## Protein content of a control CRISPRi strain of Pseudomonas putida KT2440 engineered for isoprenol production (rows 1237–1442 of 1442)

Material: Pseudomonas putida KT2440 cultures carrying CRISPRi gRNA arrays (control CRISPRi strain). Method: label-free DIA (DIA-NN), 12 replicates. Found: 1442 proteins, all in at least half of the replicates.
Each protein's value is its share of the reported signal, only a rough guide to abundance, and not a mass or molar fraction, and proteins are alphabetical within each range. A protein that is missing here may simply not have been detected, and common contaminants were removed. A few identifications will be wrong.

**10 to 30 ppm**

| symbol | protein id | name |
| --- | --- | --- |
| aacs | Q88IC8 | Acetoacetyl-coenzyme A synthetase |
| ampC | Q88IX3 | Beta-lactamase |
| ampG | Q88N61 | Muropeptide permease AmpG |
| anmK | Q88QQ4 | Anhydro-N-acetylmuramic acid kinase |
| apaH | Q88QT8 | Bis(5'-nucleosyl)-tetraphosphatase, symmetrical |
| aspA | Q88C45 | Aspartate ammonia-lyase |
| bglX | Q88N13 | beta-glucosidase |
| bioA | Q88D44 | Adenosylmethionine-8-amino-7-oxononanoate aminotransferase |
| bkdAB | Q88EQ1 | Branched-chain alpha-keto acid dehydrogenase complex, beta subunit |
| cc | Q88RK3 | Cytochrome c4 |
| ccmG | Q88EY1 | Holocytochrome c synthetase subunit |
| cmaX | Q88L50 | CmaX protein |
| csdA | Q9Z408 | Probable cysteine desulfurase |
| cysQ | Q88R73 | 3'(2'),5'-bisphosphate nucleotidase CysQ |
| dapF | Q88CF3 | Diaminopimelate epimerase |
| dedD | Q88LD7 | Cell division protein |
| dpkA | Q88GX6 | Delta 1-piperideine-2-carboxylate reductase |
| dppD | Q88PH1 | ABC-type dipeptide transporter |
| dxr | Q88MH4 | 1-deoxy-D-xylulose 5-phosphate reductoisomerase |
| epd | Q88D63 | D-erythrose 4-phosphate dehydrogenase |
| erpA | Q88QQ5 | Iron-sulfur cluster insertion protein ErpA |
| fadBA | Q88KS5 | 3-hydroxyacyl-CoA dehydrogenase type-2 |
| flgF | Q88ER7 | Flagellar basal-body rod protein FlgF |
| fliS | Q88ES8 | Flagellar secretion chaperone FliS |
| folA | Q88CP8 | Dihydrofolate reductase |
| folM | Q88E36 | Dihydromonapterin reductase |
| ftsK | Q88FS8 | DNA translocase FtsK |
| gcvP2 | Q88CI9 | Glycine dehydrogenase (decarboxylating) 2 |
| hsdR | Q88DS9 | Type I restriction enzyme EcoAI R protein |
| kguT | Q88HI0 | 2-ketogluconate transporter, putative |
| livF-II | Q88DG2 | High-affinity branched-chain amino acid transport ATP-binding protein |
| lolB | Q88PX4 | Outer-membrane lipoprotein LolB |
| lolD | Q88KY4 | Lipoprotein-releasing system ATP-binding protein LolD |
| lolE | Q88KY3 | Lipoprotein releasing system, permease protein |
| lrp | Q88CB0 | Leucine-responsive regulatory protein |
| mcpA | Q88KP1 | Methyl-accepting chemotaxis protein McpA |
| miaA | Q88DD2 | tRNA dimethylallyltransferase |
| mnmE | P0A175 | tRNA modification GTPase MnmE |
| moeA | Q88L14 | Molybdopterin molybdenumtransferase |
| motB | Q88DC3 | Flagellar motor rotation protein |
| mqo3 | Q88IS4 | Probable malate:quinone oxidoreductase 3 |
| murB | Q88LM5 | UDP-N-acetylenolpyruvoylglucosamine reductase |
| mutM | Q88CQ5 | Formamidopyrimidine-DNA glycosylase |
| ndh | Q88Q70 | NADH dehydrogenase |
| nicB | Q88FX8 | Nicotinate dehydrogenase subunit B |
| nth | Q88NW2 | Endonuclease III |
| oprG | Q88QI8 | Outer membrane protein OprG |
| pdxA | Q88QT5 | 4-hydroxythreonine-4-phosphate dehydrogenase |
| pdxH | Q88NS5 | Pyridoxine/pyridoxamine 5'-phosphate oxidase |
| phnX | Q88KT1 | Phosphonoacetaldehyde hydrolase |
| phoU | Q88C58 | Phosphate-specific transport system accessory protein PhoU |
| pncC | Q88ME5 | Nicotinamide-nucleotide amidohydrolase PncC |
| PP_0002 | P0A149 | Uncharacterized protein PP_0002 |
| PP_0063 | Q88RR6 | Lipid A biosynthesis lauroyl acyltransferase |
| PP_0203 | Q88RC9 | Dipeptidase |
| PP_0318 | Q88R16 | DUF904 domain-containing protein |
| PP_0333 | Q88R01 | Putative ATP-dependent zinc protease domain-containing protein |
| PP_0501 | Q88QJ1 | NAD-dependent epimerase/dehydratase family protein |
| PP_0576 | Q88QB8 | Lipoprotein |
| PP_0599 | Q88Q96 | Paraquat-inducible protein B |
| PP_0742 | Q88PV6 | Renalase |
| PP_0749 | Q88PU9 | Uncharacterized protein |
| PP_0756 | Q88PU2 | Phospholipid/glycerol acyltransferase domain-containing protein |
| PP_0859 | Q88PJ1 | Ketoglutaramate omega-amidase |
| PP_0886 | Q88PG4 | DUF541 domain-containing protein |
| PP_0893 | Q88PF7 | ThiJ/PfpI family protein |
| PP_1087 | Q88NW6 | Outer membrane protein, OmpA family |
| PP_1120 | Q88NT4 | LysR family transcriptional regulator |
| PP_1122 | Q88NT2 | OmpA family protein |
| PP_1146 | Q88NQ9 | Lipoprotein |
| PP_1202 | Q88NK5 | Phosphatidylglycerol lysyltransferase |
| PP_1246 | Q88NG3 | Uncharacterized protein |
| PP_1348 | Q88N67 | 8-oxo-dGTP diphosphatase |
| PP_1359 | Q88N57 | Membrane protein FxsA |
| PP_1397 | Q88N19 | Uncharacterized protein |
| PP_1398 | Q88N18 | Flavin reductase like domain-containing protein |
| PP_1406 | Q88N10 | DUF4917 domain-containing protein |
| PP_1475 | Q88MU3 | CAIB/BAIF family protein |
| PP_1503 | Q88MR6 | DUF4398 domain-containing protein |
| PP_1519 | Q88MQ1 | Lipoprotein |
| PP_1622 | Q88ME9 | Metallopeptidase, M23B subfamily |
| PP_1795 | Q88LY1 | Uncharacterized protein |
| PP_1816 | Q88LW1 | Alcohol dehydrogenase, zinc-containing |
| PP_1820 | Q88LV7 | Benzoate transport protein |
| PP_1832 | Q88LU5 | Oxidase |
| PP_1959 | Q88LH3 | Uncharacterized protein |
| PP_2002 | Q88LD3 | Enzyme |
| PP_2032 | Q88LA3 | ATPase |
| PP_2094 | Q88L41 | Nitrate-binding protein NasS |
| PP_2187 | Q88KV2 | Universal stress protein family |
| PP_2257 | Q88KN3 | Aerotaxis receptor |
| PP_2294 | Q88KJ6 | Uncharacterized protein |
| PP_2356 | Q88KD4 | histidine kinase |
| PP_2361 | Q88KC9 | Chaperone protein |
| PP_2436 | Q88K55 | Transcriptional regulator, LysR family |
| PP_2462 | Q88K30 | Lipoprotein |
| PP_2474 | Q88K19 | Glutathione S-transferase family protein |
| PP_2475 | Q88K18 | Transcriptional regulator, TetR family |
| PP_2583 | Q88JR6 | Acetyltransferase, GNAT family |
| PP_2669 | Q88JI0 | Outer membrane protein |
| PP_3067 | Q88ID2 | PIN like domain-containing protein |
| PP_3091 | Q88IA8 | ImcF-like family protein |
| PP_3139 | Q88I62 | Glycosyl transferase, group 1 family protein |
| PP_3186 | Q88I16 | Aminopyrimidine aminohydrolase |
| PP_3364 | Q88HJ2 | histidine kinase |
| PP_3404 | Q88HF5 | AB hydrolase-1 domain-containing protein |
| PP_3491 | Q88H70 | 3-hydroxyisobutyryl-CoA hydrolase |
| PP_3603 | Q88GW4 | Transcriptional regulator, GntR family |
| PP_3775 | Q88GE9 | Sarcosine oxidase |
| PP_4345 | Q88EV7 | Transcriptional regulator, GntR family |
| PP_4364 | Q88ET9 | Anti-sigma F factor antagonist |
| PP_4470 | Q88EJ2 | Transcriptional regulator (Arc domain-containing) |
| PP_4582 | Q88E84 | MFS transporter |
| PP_4594 | Q88E72 | Cystathionine gamma-synthase |
| PP_4738 | Q88DT1 | Uncharacterized protein |
| PP_4817 | Q88DK8 | MaoC domain protein |
| PP_4923 | Q88DA4 | Outer membrane efflux protein |
| PP_4940 | Q88D87 | Glycosyltransferase |
| PP_5090 | Q88CU0 | Cell division protein |
| PP_5114 | Q88CR6 | Ribosomal RNA small subunit methyltransferase D |
| PP_5154 | Q88CM6 | Oxidoreductase, FAD-binding |
| PP_5226 | Q88CF5 | Lipoprotein, Lppl family |
| PP_5319 | Q88C64 | Lipoprotein |
| PP_5329 | Q88C54 | Phosphate-binding protein |
| PP_5551 | A0A140FWA4 | Uncharacterized protein |
| PP_5641 | A0A140FWJ4 | Uncharacterized protein |
| PP_5643 | A0A140FWJ5 | Uncharacterized protein |
| pqqE | Q88QV8 | PqqA peptide cyclase |
| proP | Q88IT5 | Osmosensory proline/betaine/H+ permease |
| prpD | Q88KF2 | 2-methylcitrate dehydratase |
| queF | Q88KX9 | NADPH-dependent 7-cyano-7-deazaguanine reductase |
| radA | Q88E24 | DNA repair protein RadA |
| recQ | Q88EE9 | ATP-dependent DNA helicase RecQ |
| ribE | Q88QH8 | Riboflavin synthase |
| rsmA | Q88QT6 | Ribosomal RNA small subunit methyltransferase A |
| sixA | Q88FD1 | Phosphohistidine phosphatase SixA |
| sspB | Q88N91 | ClpXP protease specificity-enhancing factor |
| thyA | Q88CN9 | Thymidylate synthase |
| urtE | Q88DI0 | Urea ABC transporter, ATP-binding protein |
| waaA | Q88D99 | 3-deoxy-D-manno-octulosonic acid transferase |
| waaF | Q88QZ3 | lipopolysaccharide heptosyltransferase II |
| waaP | Q88QZ0 | Lipopolysaccharide core heptose(I) kinase |
| xenB | Q88PD0 | Xenobiotic reductase B |
| yhjG | Q88DG8 | Uncharacterized protein YhjG |

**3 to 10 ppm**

| gene | accession | protein name |
| --- | --- | --- |
| aguA | Q88R68 | Agmatine deiminase |
| bioD | Q88QW8 | ATP-dependent dethiobiotin synthetase BioD |
| cadA-III | Q88CP1 | Cadmium translocating P-type ATPase |
| cioA | Q88E17 | Ubiquinol oxidase subunit I, cyanide insensitive |
| colR | Q88PE9 | DNA-binding response regulator |
| copB-II | Q88C04 | Copper resistance protein B |
| coq7 | Q88QR1 | 3-demethoxyubiquinol 3-hydroxylase |
| cti | Q88KB4 | Esterified fatty acid cis/trans isomerase |
| dctD-II | Q88NY7 | C4-dicarboxylate transport transcriptional regulatory protein |
| estC | Q88NS7 | Carboxylesterase |
| folC | Q88LD8 | Dihydrofolate synthase/folylpolyglutamate synthase |
| gcvT | Q88CI7 | Aminomethyltransferase |
| hsdS | Q88DS7 | Type I restriction-modification system, S subunit |
| kefA | Q88CW3 | Mechanosensitive channel protein, intermediate (Smaller, MscS-like) conductance, K+ efflux |
| livF-I | Q88NR8 | High-affinity branched-chain amino acid transport ATP-binding protein |
| mazG | Q88MB7 | Modified nucleoside triphosphate pyrophosphohydrolase |
| mdtA | Q88GY1 | Multidrug efflux transport system-putative membrane fusion protein |
| minC | Q88M41 | Probable septum site-determining protein MinC |
| mltB | Q88DM0 | Membrane-bound lytic murein transglycosylase B |
| nicR | Q88FY0 | HTH-type transcriptional repressor NicR |
| orn | Q88DC5 | Oligoribonuclease |
| pcaB | Q88N37 | 3-carboxy-cis,cis-muconate cycloisomerase |
| phnW | Q88KT0 | 2-aminoethylphosphonate--pyruvate transaminase |
| pntB | Q88RH4 | NAD(P) transhydrogenase subunit beta |
| PP_0509 | Q88QI3 | Uncharacterized protein |
| PP_0581 | Q88QB3 | 3-oxoacyl-(Acyl-carrier-protein) reductase |
| PP_0695 | Q88Q03 | DUF3375 domain-containing protein |
| PP_0707 | Q88PZ1 | Membrane protein |
| PP_0765 | Q88PT3 | Adhesin |
| PP_1062 | Q88NZ1 | MutT/nudix family protein |
| PP_1245 | Q88NG4 | SH3b domain-containing protein |
| PP_1274 | Q88ND8 | Oxidoreductase, short-chain dehydrogenase/reductase family |
| PP_1497 | Q88MS2 | Transcriptional regulator, TetR family |
| PP_1821 | Q88LV6 | Glutathione S-transferase family protein |
| PP_1838 | Q88LT9 | Sulfatase N-terminal domain-containing protein |
| PP_1842 | Q88LT5 | Glutamine amidotransferase, class I |
| PP_1899 | Q88LN0 | ExbD/TolR family protein |
| PP_2125 | Q88L12 | Probable lipid kinase YegS-like |
| PP_2942 | Q88IQ7 | Response regulator |
| PP_3092 | Q88IA7 | Type IV / VI secretion system DotU domain-containing protein |
| PP_3106 | Q88I93 | Gp5/Type VI secretion system Vgr protein OB-fold domain-containing protein |
| PP_3135 | Q88I66 | Glycosyl transferase |
| PP_3557 | Q88H08 | Methyl-accepting chemotaxis transducer |
| PP_3699 | Q88GM2 | Uncharacterized protein |
| PP_4554 | Q88EB2 | Activator of Hsp90 ATPase homologue 1-like C-terminal domain-containing protein |
| PP_4555 | Q88EB1 | YCII-related domain-containing protein |
| PP_4776 | Q88DP7 | AsnC family transcriptional regulator |
| PP_4943 | Q88D84 | Glycosyl transferase |
| PP_5157 | Q88CM3 | Solute-binding protein family 3/N-terminal domain-containing protein |
| PP_5273 | Q88CA8 | Oxidoreductase |
| PP_5293 | Q88C90 | Orotate phosphoribosyltransferase |
| PP_5489 | A0A140FW43 | Uncharacterized protein |
| pth | Q88PX8 | Peptidyl-tRNA hydrolase |
| recC | Q88DZ4 | RecBCD enzyme subunit RecC |
| rlmD | Q88MB9 | 23S rRNA (uracil(1939)-C(5))-methyltransferase RlmD |
| rppH | Q88CN4 | RNA pyrophosphohydrolase |
| rsmB | Q88RR3 | Ribosomal RNA small subunit methyltransferase B |
| spuH | Q88CK3 | Spermidine/putrescine ABC transporter-permease subunit |
| tsaB | Q88MR3 | tRNA threonylcarbamoyladenosine biosynthesis protein TsaB |
| ydiU | Q88CW2 | Protein nucleotidyltransferase YdiU |

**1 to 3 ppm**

| symbol | accession | name |
| --- | --- | --- |
| PP_0165 | Q88RG5 | GGDEF domain protein |
| PP_3212 | Q88HZ0 | Rieske 2Fe-2S family protein |